Equus caballus RBBP9, RB binding protein 9, serine hydrolase [F6U6W8]

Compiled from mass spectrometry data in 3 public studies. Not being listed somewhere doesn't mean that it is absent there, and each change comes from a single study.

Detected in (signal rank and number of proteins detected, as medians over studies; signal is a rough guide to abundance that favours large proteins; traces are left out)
- common digital extensor tendon; no. 1700 of 3800 (1 study)
- superficial digital flexor tendon; no. 1900 of 4600 (1 study)
- deep digital flexor tendon; no. 1900 of 3900 (1 study)
- right atrium; no. 2400 of 3900 (2 studies, 1700 to 3000)
- left atrium; no. 2500 of 3800 (2 studies, 1900 to 3100)